Glycine max Nitronate monooxygenase domain-containing protein (LOC100785537) [K7L7D2]

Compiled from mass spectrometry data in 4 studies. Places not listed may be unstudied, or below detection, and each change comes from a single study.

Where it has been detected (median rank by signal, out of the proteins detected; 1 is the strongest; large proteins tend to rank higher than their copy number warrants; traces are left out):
* alternative protein food [#1300 of 4300 (1 study)]
* seed [#1200 of 3500 (1 study)]
* tofu [#800 of 1300 (1 study)]
* leaf [#2800 of 7200 (1 study)]